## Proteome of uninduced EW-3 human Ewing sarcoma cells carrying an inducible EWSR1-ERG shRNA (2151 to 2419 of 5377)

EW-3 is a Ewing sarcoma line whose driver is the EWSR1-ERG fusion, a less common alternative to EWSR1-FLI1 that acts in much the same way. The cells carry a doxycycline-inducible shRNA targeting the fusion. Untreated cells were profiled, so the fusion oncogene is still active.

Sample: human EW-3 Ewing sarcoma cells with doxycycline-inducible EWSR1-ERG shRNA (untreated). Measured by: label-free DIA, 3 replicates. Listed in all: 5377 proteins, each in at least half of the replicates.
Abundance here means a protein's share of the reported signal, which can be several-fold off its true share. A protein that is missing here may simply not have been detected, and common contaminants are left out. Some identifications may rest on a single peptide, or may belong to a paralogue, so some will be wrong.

| symbol | protein name | abundance (ppm) |
| --- | --- | --- |
| MRPS9 | Small ribosomal subunit protein uS9m | 51 |
| COL6A3 | Collagen alpha-3(VI) chain | 51 |
| ATR | Serine/threonine-protein kinase ATR | 51 |
| IRGQ | Immunity-related GTPase family Q protein | 51 |
| TBC1D15 | TBC1 domain family member 15 | 51 |
| FHOD1 | FH1/FH2 domain-containing protein 1 | 50 |
| SCYL1 | N-terminal kinase-like protein | 50 |
| MCAM | Cell surface glycoprotein MUC18 | 50 |
| ANKRA2 | Ankyrin repeat family A protein 2 | 50 |
| TSPYL5 | Testis-specific Y-encoded-like protein 5 | 50 |
| M6PR | Cation-dependent mannose-6-phosphate receptor | 50 |
| CDH11 | Cadherin-11 | 50 |
| GTF3C1 | General transcription factor 3C polypeptide 1 | 50 |
| FAM120A | Constitutive coactivator of PPAR-gamma-like protein 1 | 50 |
| KAT7 | Histone acetyltransferase KAT7 | 50 |
| MYO1B | Unconventional myosin-Ib | 50 |
| POLA1 | DNA polymerase alpha catalytic subunit | 50 |
| TNRC6B | Trinucleotide repeat-containing gene 6B protein | 50 |
| HMOX2 | Heme oxygenase 2 | 50 |
| ABCF2 | ATP-binding cassette sub-family F member 2 | 50 |
| QKI | KH domain-containing RNA-binding protein QKI | 50 |
| CTPS2 | CTP synthase 2 | 50 |
| WBP11 | WW domain-binding protein 11 | 50 |
| TRMT112 | Multifunctional methyltransferase subunit TRM112-like protein | 50 |
| HSPA14 | Heat shock 70 kDa protein 14 | 50 |
| GSTM4 | Glutathione S-transferase Mu 4 | 50 |
| CEBPZ | CCAAT/enhancer-binding protein zeta | 50 |
| YAP1 | Transcriptional coactivator YAP1 | 49 |
| INTS1 | Integrator complex subunit 1 | 49 |
| BPNT2 | Golgi-resident adenosine 3',5'-bisphosphate 3'-phosphatase | 49 |
| EDC3 | Enhancer of mRNA-decapping protein 3 | 49 |
| AASS | Alpha-aminoadipic semialdehyde synthase, mitochondrial | 49 |
| LIN7C | Protein lin-7 homolog C | 49 |
| ILKAP | Integrin-linked kinase-associated serine/threonine phosphatase 2C | 49 |
| EMC3 | ER membrane protein complex subunit 3 | 49 |
| SBDS | Ribosome maturation protein SBDS | 49 |
| RAB13 | Ras-related protein Rab-13 | 49 |
| WASHC4 | WASH complex subunit 4 | 49 |
| ALG9 | Alpha-1,2-mannosyltransferase ALG9 | 49 |
| DLG1 | Disks large homolog 1 | 49 |
| GALNT7 | N-acetylgalactosaminyltransferase 7 | 49 |
| TRIP10 | Cdc42-interacting protein 4 | 49 |
| RFC3 | Replication factor C subunit 3 | 49 |
| JAK1 | Tyrosine-protein kinase JAK1 | 49 |
| PIGT | GPI-anchor transamidase component PIGT | 49 |
| RPS4Y1 | Small ribosomal subunit protein eS4, Y isoform 1 | 49 |
| AGPS | Alkyldihydroxyacetonephosphate synthase, peroxisomal | 49 |
| PRP4K | Serine/threonine-protein kinase PRP4 homolog | 49 |
| GSK3B | Glycogen synthase kinase-3 beta | 48 |
| PWP2 | Periodic tryptophan protein 2 homolog | 48 |
| DNAJC2 | DnaJ homolog subfamily C member 2 | 48 |
| PYM1 | Partner of Y14 and mago | 48 |
| RABGGTB | Geranylgeranyl transferase type-2 subunit beta | 48 |
| AHNAK2 | Protein AHNAK2 | 48 |
| ASF1A | Histone chaperone ASF1A | 48 |
| CHAMP1 | Chromosome alignment-maintaining phosphoprotein 1 | 48 |
| ZNF131 | Zinc finger protein 131 | 48 |
| NEK9 | Serine/threonine-protein kinase Nek9 | 48 |
| NUTF2 | Nuclear transport factor 2 | 48 |
| PFDN4 | Prefoldin subunit 4 | 48 |
| GPATCH8 | G patch domain-containing protein 8 | 48 |
| PPP2R1B | Serine/threonine-protein phosphatase 2A 65 kDa regulatory subunit A beta isoform | 48 |
| MRC2 | C-type mannose receptor 2 | 48 |
| THOC3 | THO complex subunit 3 | 48 |
| FDXR | NADPH:adrenodoxin oxidoreductase, mitochondrial | 48 |
| KDM3B | Lysine-specific demethylase 3B | 47 |
| FLOT1 | Flotillin-1 | 47 |
| CTSA | Lysosomal protective protein | 47 |
| CGN | Cingulin | 47 |
| PIP4K2A | Phosphatidylinositol 5-phosphate 4-kinase type-2 alpha | 47 |
| GAMT | Guanidinoacetate N-methyltransferase | 47 |
| FAF1 | FAS-associated factor 1 | 47 |
| EDF1 | Endothelial differentiation-related factor 1 | 47 |
| MRPS5 | Small ribosomal subunit protein uS5m | 47 |
| DUS3L | tRNA-dihydrouridine(47) synthase [NAD(P)(+)]-like | 47 |
| PPRC1 | Peroxisome proliferator-activated receptor gamma coactivator-related protein 1 | 47 |
| TRIM26 | Tripartite motif-containing protein 26 | 47 |
| HINT1 | Adenosine 5'-monophosphoramidase HINT1 | 47 |
| CNPY2 | Protein canopy homolog 2 | 47 |
| RASGRP4 | RAS guanyl-releasing protein 4 | 47 |
| TOMM20 | Mitochondrial import receptor subunit TOM20 homolog | 47 |
| IFT25 | Intraflagellar transport protein 25 homolog | 47 |
| CHTOP | Chromatin target of PRMT1 protein | 47 |
| PATJ | InaD-like protein | 47 |
| RHOB | Rho-related GTP-binding protein RhoB | 47 |
| SRSF10 | Serine/arginine-rich splicing factor 10 | 47 |
| PPIL4 | Peptidyl-prolyl cis-trans isomerase-like 4 | 47 |
| CDK5RAP3 | CDK5 regulatory subunit-associated protein 3 | 47 |
| MAPK3 | Mitogen-activated protein kinase 3 | 47 |
| RMDN1 | Regulator of microtubule dynamics protein 1 | 47 |
| FAHD1 | Oxaloacetate tautomerase FAHD1, mitochondrial | 46 |
| NDRG3 | Protein NDRG3 | 46 |
| MRPS27 | Small ribosomal subunit protein mS27 | 46 |
| TM9SF4 | Transmembrane 9 superfamily member 4 | 46 |
| AFG2B | ATPase family gene 2 protein homolog B | 46 |
| MRPL10 | Large ribosomal subunit protein uL10m | 46 |
| TMED2 | Transmembrane emp24 domain-containing protein 2 | 46 |
| FNBP1L | Formin-binding protein 1-like | 46 |
| UBE4A | Ubiquitin conjugation factor E4 A | 46 |
| PHIP | PH-interacting protein | 46 |
| EARS2 | Nondiscriminating glutamyl-tRNA synthetase EARS2, mitochondrial | 46 |
| PPP4R1 | Serine/threonine-protein phosphatase 4 regulatory subunit 1 | 46 |
| MYDGF | Myeloid-derived growth factor | 46 |
| WDR5 | WD repeat-containing protein 5 | 46 |
| POLR2C | DNA-directed RNA polymerase II subunit RPB3 | 46 |
| MCCC2 | Methylcrotonoyl-CoA carboxylase beta chain, mitochondrial | 46 |
| IRF2BPL | Probable E3 ubiquitin-protein ligase IRF2BPL | 46 |
| RBM3 | RNA-binding protein 3 | 46 |
| AASDHPPT | L-aminoadipate-semialdehyde dehydrogenase-phosphopantetheinyl transferase | 46 |
| POLR1A | DNA-directed RNA polymerase I subunit RPA1 | 46 |
| KANK1 | KN motif and ankyrin repeat domain-containing protein 1 | 46 |
| RBM28 | RNA-binding protein 28 | 46 |
| INTS3 | Integrator complex subunit 3 | 46 |
| PRIM2 | DNA primase large subunit | 46 |
| SLC25A25 | Mitochondrial adenyl nucleotide antiporter SLC25A25 | 46 |
| RPP30 | Ribonuclease P protein subunit p30 | 46 |
| YTHDC2 | 3'-5' RNA helicase YTHDC2 | 46 |
| PTK2B | Protein-tyrosine kinase 2-beta | 46 |
| UBLCP1 | Ubiquitin-like domain-containing CTD phosphatase 1 | 45 |
| THOC6 | THO complex subunit 6 | 45 |
| NCSTN | Nicastrin | 45 |
| ADAM17 | Disintegrin and metalloproteinase domain-containing protein 17 | 45 |
| ADAM15 | Disintegrin and metalloproteinase domain-containing protein 15 | 45 |
| CLPB | Mitochondrial disaggregase | 45 |
| MRPL3 | Large ribosomal subunit protein uL3m | 45 |
| SHOC2 | Leucine-rich repeat protein SHOC-2 | 45 |
| EIF2D | Eukaryotic translation initiation factor 2D | 45 |
| POGLUT3 | Protein O-glucosyltransferase 3 | 45 |
| ARL6IP4 | ADP-ribosylation factor-like protein 6-interacting protein 4 | 45 |
| ATP6V1G1 | V-type proton ATPase subunit G 1 | 45 |
| FBN1 | Fibrillin-1 | 45 |
| RPRD1B | Regulation of nuclear pre-mRNA domain-containing protein 1B | 45 |
| MRPS18A | Large ribosomal subunit protein mL66 | 45 |
| CLPTM1L | Lipid scramblase CLPTM1L | 45 |
| CDK2 | Cyclin-dependent kinase 2 | 45 |
| RBMX | RNA-binding motif protein, X chromosome | 45 |
| NOP53 | Ribosome biogenesis protein NOP53 | 45 |
| GEMIN4 | Gem-associated protein 4 | 45 |
| STAU2 | Double-stranded RNA-binding protein Staufen homolog 2 | 45 |
| CPT2 | Carnitine O-palmitoyltransferase 2, mitochondrial | 45 |
| TRNT1 | CCA tRNA nucleotidyltransferase 1, mitochondrial | 45 |
| POLR3C | DNA-directed RNA polymerase III subunit RPC3 | 45 |
| SEC24B | Protein transport protein Sec24B | 45 |
| ARIH2 | E3 ubiquitin-protein ligase ARIH2 | 45 |
| NSMCE3 | Non-structural maintenance of chromosomes element 3 homolog | 45 |
| UBR5 | E3 ubiquitin-protein ligase UBR5 | 45 |
| PPP2CA | Serine/threonine-protein phosphatase 2A catalytic subunit alpha isoform | 45 |
| RNASEH2A | Ribonuclease H2 subunit A | 45 |
| NIPBL | Nipped-B-like protein | 45 |
| DDI2 | Protein DDI1 homolog 2 | 45 |
| NUDCD3 | NudC domain-containing protein 3 | 45 |
| TLE3 | Transducin-like enhancer protein 3 | 45 |
| VPS45 | Vacuolar protein sorting-associated protein 45 | 45 |
| PPP1R14B | Protein phosphatase 1 regulatory subunit 14B | 44 |
| MRPL39 | Large ribosomal subunit protein mL39 | 44 |
| CDKN2AIP | CDKN2A-interacting protein | 44 |
| PIN4 | Peptidyl-prolyl cis-trans isomerase NIMA-interacting 4 | 44 |
| NDUFB8 | NADH dehydrogenase [ubiquinone] 1 beta subcomplex subunit 8, mitochondrial | 44 |
| SLTM | SAFB-like transcription modulator | 44 |
| RRP9 | U3 small nucleolar RNA-interacting protein 2 | 44 |
| MRPS7 | Small ribosomal subunit protein uS7m | 44 |
| PPP3R1 | Calcineurin subunit B type 1 | 44 |
| NEMF | Ribosome quality control complex subunit NEMF | 44 |
| NCAM2 | Neural cell adhesion molecule 2 | 44 |
| GNPNAT1 | Glucosamine 6-phosphate N-acetyltransferase | 44 |
| GBP1 | Guanylate-binding protein 1 | 44 |
| LNPK | Endoplasmic reticulum junction formation protein lunapark | 44 |
| IMPA1 | Inositol monophosphatase 1 | 44 |
| GIGYF2 | GRB10-interacting GYF protein 2 | 44 |
| TBL2 | Transducin beta-like protein 2 | 44 |
| PTRH2 | Peptidyl-tRNA hydrolase 2, mitochondrial | 44 |
| SCLY | Selenocysteine lyase | 44 |
| CWF19L1 | CWF19-like protein 1 | 44 |
| DRAP1 | Dr1-associated corepressor | 44 |
| NPM3 | Nucleoplasmin-3 | 44 |
| TRIM33 | E3 ubiquitin-protein ligase TRIM33 | 44 |
| MAK16 | Protein MAK16 homolog | 44 |
| TRRAP | Transformation/transcription domain-associated protein | 44 |
| COX7A2 | Cytochrome c oxidase subunit 7A2, mitochondrial | 44 |
| WDR11 | WD repeat-containing protein 11 | 43 |
| CEP192 | Centrosomal protein of 192 kDa | 43 |
| CLASP2 | CLIP-associating protein 2 | 43 |
| UBQLN2 | Ubiquilin-2 | 43 |
| ELOB | Elongin-B | 43 |
| UTP4 | U3 small nucleolar RNA-associated protein 4 homolog | 43 |
| RAB11A | Ras-related protein Rab-11A | 43 |
| SMARCA1 | SWI/SNF-related matrix-associated actin-dependent regulator of chromatin subfamily A member 1 | 43 |
| UBE4B | Ubiquitin conjugation factor E4 B | 43 |
| STRN3 | Striatin-3 | 43 |
| REPS1 | RalBP1-associated Eps domain-containing protein 1 | 43 |
| ANKLE2 | Ankyrin repeat and LEM domain-containing protein 2 | 43 |
| BAZ2A | Bromodomain adjacent to zinc finger domain protein 2A | 43 |
| ADPRS | ADP-ribosylhydrolase ARH3 | 43 |
| TRMT1L | tRNA (guanine(27)-N(2))-dimethyltransferase | 43 |
| SWAP70 | Switch-associated protein 70 | 43 |
| HECTD3 | E3 ubiquitin-protein ligase HECTD3 | 43 |
| NEFM | Neurofilament medium polypeptide | 43 |
| BTK | Tyrosine-protein kinase BTK | 43 |
| ERLIN1 | Erlin-1 | 43 |
| FAM162A | Protein FAM162A | 42 |
| PPP1R10 | Serine/threonine-protein phosphatase 1 regulatory subunit 10 | 42 |
| RAB34 | Ras-related protein Rab-34 | 42 |
| DERPC | Decreased expression in renal and prostate cancer protein | 42 |
| FOXK2 | Forkhead box protein K2 | 42 |
| TMEM33 | Transmembrane protein 33 | 42 |
| NOL9 | Polynucleotide 5'-hydroxyl-kinase NOL9 | 42 |
| PITHD1 | PITH domain-containing protein 1 | 42 |
| NPAT | Protein NPAT | 42 |
| COMMD1 | COMM domain-containing protein 1 | 42 |
| RAI14 | Ankycorbin | 42 |
| NFASC | Neurofascin | 42 |
| JUP | Junction plakoglobin | 42 |
| IDH3A | Isocitrate dehydrogenase [NAD] subunit alpha, mitochondrial | 42 |
| SUPV3L1 | ATP-dependent RNA helicase SUPV3L1, mitochondrial | 42 |
| MIA2 | Melanoma inhibitory activity protein 2 | 42 |
| RPRD1A | Regulation of nuclear pre-mRNA domain-containing protein 1A | 42 |
| EXOC6B | Exocyst complex component 6B | 42 |
| LYPLA1 | Acyl-protein thioesterase 1 | 42 |
| SNX17 | Sorting nexin-17 | 42 |
| CCDC86 | Coiled-coil domain-containing protein 86 | 42 |
| GTF2B | Transcription initiation factor IIB | 42 |
| PREB | Guanine nucleotide-exchange factor SEC12 | 42 |
| MICALL2 | MICAL-like protein 2 | 42 |
| RPP38 | Ribonuclease P protein subunit p38 | 42 |
| ANXA4 | Annexin A4 | 42 |
| NF1 | Neurofibromin | 42 |
| MOB4 | MOB-like protein phocein | 42 |
| WDR70 | WD repeat-containing protein 70 | 42 |
| SPTBN5 | Spectrin beta chain, non-erythrocytic 5 | 42 |
| DHX34 | Probable ATP-dependent RNA helicase DHX34 | 42 |
| DFFA | DNA fragmentation factor subunit alpha | 42 |
| MTX2 | Metaxin-2 | 42 |
| NTMT1 | N-terminal Xaa-Pro-Lys N-methyltransferase 1 | 42 |
| IKBKB | Inhibitor of nuclear factor kappa-B kinase subunit beta | 42 |
| CD59 | CD59 glycoprotein | 42 |
| HEXB | Beta-hexosaminidase subunit beta | 42 |
| MRM1 | rRNA methyltransferase 1, mitochondrial | 42 |
| MED4 | Mediator of RNA polymerase II transcription subunit 4 | 42 |
| BAG2 | BAG family molecular chaperone regulator 2 | 42 |
| SLIRP | SRA stem-loop-interacting RNA-binding protein, mitochondrial | 42 |
| MAP2K1 | Dual specificity mitogen-activated protein kinase kinase 1 | 42 |
| NELFA | Negative elongation factor A | 42 |
| ZFYVE16 | Zinc finger FYVE domain-containing protein 16 | 42 |
| SSR3 | Translocon-associated protein subunit gamma | 41 |
| RUNX1 | Runt-related transcription factor 1 | 41 |
| ZNF766 | Zinc finger protein 766 | 41 |
| NDUFA8 | NADH dehydrogenase [ubiquinone] 1 alpha subcomplex subunit 8 | 41 |
| POLR2H | DNA-directed RNA polymerases I, II, and III subunit RPABC3 | 41 |
| UBXN4 | UBX domain-containing protein 4 | 41 |
| ACTR1B | Beta-centractin | 41 |
| PCNT | Pericentrin | 41 |
| MESD | LRP chaperone MESD | 41 |
| PPARG | Peroxisome proliferator-activated receptor gamma | 41 |
| CFDP1 | Craniofacial development protein 1 | 41 |
| ADD2 | Beta-adducin | 41 |
| ATRX | Transcriptional regulator ATRX | 41 |
| LAMP1 | Lysosome-associated membrane glycoprotein 1 | 41 |
| CHCHD1 | Small ribosomal subunit protein mS37 | 41 |
| ENG | Endoglin | 41 |
| TANC1 | Protein TANC1 | 41 |
| NUP54 | Nucleoporin p54 | 41 |
| NAPG | Gamma-soluble NSF attachment protein | 41 |
| GPD2 | Glycerol-3-phosphate dehydrogenase, mitochondrial | 41 |
| ABCF3 | ATP-binding cassette sub-family F member 3 | 41 |
| VPS26B | Vacuolar protein sorting-associated protein 26B | 41 |
| PTGFRN | Prostaglandin F2 receptor negative regulator | 41 |
| F13A1 | Coagulation factor XIII A chain | 41 |
| DCXR | L-xylulose reductase | 41 |
| ASPH | Aspartyl/asparaginyl beta-hydroxylase | 41 |